Endoplasmic reticulum vesicle transporter protein (AT3G22280), Arabidopsis thaliana

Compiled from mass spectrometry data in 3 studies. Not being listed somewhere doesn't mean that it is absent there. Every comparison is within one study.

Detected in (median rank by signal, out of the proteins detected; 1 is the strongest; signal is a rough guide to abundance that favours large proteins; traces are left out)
* whole plant — #2900 of 10000 (1 study)
* seed — #2900 of 7800 (1 study)

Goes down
* seeds of Arabidopsis thaliana accession Cvi-0; imbibed (48 h) vs after-ripened seeds, monosomal fraction: 3.3× (n=3)